Title: Mad2l2 Mitotic spindle assembly checkpoint protein MAD2B in Mus musculus

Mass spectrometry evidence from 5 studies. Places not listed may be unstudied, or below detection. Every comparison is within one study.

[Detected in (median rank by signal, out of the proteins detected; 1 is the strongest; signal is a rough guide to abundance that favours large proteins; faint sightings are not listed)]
spinal cord stem cell cultures — rank 4300 of 7700 (1 study)
embryonic fibroblasts — rank 5000 of 8800 (1 study)
CD8+ T cells — rank 4900 of 7900 (1 study)

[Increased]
activated OT-1 CD8 T cells expanded in culture from mouse lymph nodes, fixed and sorted by cell cycle phase | late G1 (high phospho-Rb) vs G0/early G1 (low phospho-Rb) | 1.8-fold (n=3)
sorted male germ cells from mouse testis | early pachytene vs zygotene spermatocytes | quantified only in Early pachytene (n=3)